Aedes aegypti 5576838, Replication protein A subunit

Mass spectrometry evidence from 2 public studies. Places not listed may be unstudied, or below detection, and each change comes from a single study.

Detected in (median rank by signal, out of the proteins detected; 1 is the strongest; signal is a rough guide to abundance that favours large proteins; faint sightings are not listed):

• Aag-2 cells (Aedes aegypti with Chikungunya virus) | rank 210 of 1300 (1 study)
• Aag-2 cells | rank 240 of 1400 (1 study)
• embryo (Aedes aegypti with Wolbachia pipientis) | rank 290 of 1000 (1 study)
• testis (Aedes aegypti with Wolbachia pipientis) | rank 1300 of 2400 (1 study)

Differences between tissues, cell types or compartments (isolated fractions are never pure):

• early embryo vs testis [Aedes aegypti]: 2.7-fold higher (n=3)